# Trypanosoma cruzi TCDM_05870 – Plus3 domain-containing protein

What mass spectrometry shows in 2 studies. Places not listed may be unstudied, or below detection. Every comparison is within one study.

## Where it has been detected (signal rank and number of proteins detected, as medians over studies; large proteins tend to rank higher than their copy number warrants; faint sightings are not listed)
- cultured cells; no. 1900 of 3700 (1 study)

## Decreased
- metacyclic trypomastigotes vs epimastigotes [Trypanosoma cruzi Sylvio X10 metacyclic trypomastigotes purified from culture vs Trypanosoma cruzi Sylvio X10 epimastigotes from axenic culture]: 1.8-fold (n=4)
- cell-derived trypomastigotes vs epimastigotes [Trypanosoma cruzi Sylvio X10 cell culture-derived trypomastigotes from infected H9-C2 cardiomyocyte cultures vs Trypanosoma cruzi Sylvio X10 epimastigotes from axenic culture]: 1.7-fold (n=4)